Uncharacterized protein (LBR), Equus caballus

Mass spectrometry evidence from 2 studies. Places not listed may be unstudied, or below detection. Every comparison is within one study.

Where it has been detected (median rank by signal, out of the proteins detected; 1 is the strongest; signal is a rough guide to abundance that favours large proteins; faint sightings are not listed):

- right atrium: no. 2300 of 4800 (1 study)
- left atrium: no. 2300 of 4500 (1 study)
- left ventricle: no. 2500 of 4500 (1 study)
- right ventricle: no. 2600 of 4600 (1 study)
- superficial digital flexor tendon: no. 3100 of 4600 (1 study)